## Tfr2 (Transferrin receptor protein 2), Mus musculus

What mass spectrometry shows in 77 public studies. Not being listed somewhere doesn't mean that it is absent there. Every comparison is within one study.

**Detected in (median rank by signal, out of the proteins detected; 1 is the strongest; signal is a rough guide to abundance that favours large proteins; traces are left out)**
- liver  rank 2000 of 5200 (66 studies, middle half 1700 to 2500)
- hepatocytes  rank 2500 of 6600 (3 studies, 2000 to 2700)
- visceral adipose tissue  rank 3800 of 8700 (1 study)
- subcutaneous adipose tissue  rank 3900 of 8700 (1 study)
- brown adipose tissue  rank 4000 of 7900 (1 study)
- primary hepatocytes  rank 3200 of 4900 (2 studies, 2900 to 3500)
- kidney  rank 5000 of 11000 (1 study)
- brain  rank 5000 of 11000 (1 study)
- spleen  rank 5400 of 8800 (2 studies, 4600 to 6100)

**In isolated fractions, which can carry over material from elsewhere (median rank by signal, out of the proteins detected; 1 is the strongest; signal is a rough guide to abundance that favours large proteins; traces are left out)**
- mesothelial cells, membranes  rank 1200 of 6000 (1 study)
- liver, nuclear extract  rank 1600 of 6500 (1 study)
- liver, cytoplasm  rank 1700 of 6600 (1 study)

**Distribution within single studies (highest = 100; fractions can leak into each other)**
- liver 100, brain 33, kidney 31

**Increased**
- obese vs lean mice, SEC-isolated AdEVs — adipocyte-derived extracellular vesicles from epididymal white adipose tissue of male C57BL/6J mice, isolated by size-exclusion chromatography — quantified only in obese SEC (n=4)
- DEN-induced tumor vs saline-treated liver — mitochondria isolated from liver of adult C3H/HeJ mice — 1.7-fold (n=8)
- p62 T352A knock-in vs p62 wild type, both with hepatocyte Atg7 knockout — cytoplasmic fraction of livers from 3-month-old C57BL/6 mice — 1.7-fold
- 24 h 2D culture of primary hepatocytes vs whole liver — primary hepatocytes isolated from liver of adult male C57BL/6NTac mice and 2D-cultured vs liver of adult male C57BL/6NTac mice — 2.1-fold (n=8)

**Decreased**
- medium from Atg7 knockout adipocytes vs medium from wild type adipocytes, both on high-fat diet — medium conditioned for 24 h by gonadal white adipose tissue adipocytes from high-fat-diet-fed mice — 7.3-fold (n=4)
- advanced NASH (fibrotic) vs normal — liver of mice — 1.6-fold (n=8)
- hepatocyte-specific Atg7 knockout vs control — cytoplasmic fraction of livers from 3-month-old C57BL/6 mice — 1.9-fold

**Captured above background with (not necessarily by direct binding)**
- LysoTag (L+) lysosome IP vs control (L-) IP — lysosome immunoprecipitates from liver of adult mice — 55-fold (n=3)

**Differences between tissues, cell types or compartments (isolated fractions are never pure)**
- kidney vs liver, ZT4 — Mus musculus nuclear extract — quantified only in Liver ZT4 (n=3)
- kidney vs liver, ZT7 — Mus musculus nuclear extract — quantified only in Liver ZT7 (n=3)
- lobule layer 8 vs lobule layer 1 — hepatocytes sorted by CD73 and E-cadherin from mouse liver — 4.2-fold higher (n=5)
- liver vs brain — Mus musculus — 3-fold higher (n=2)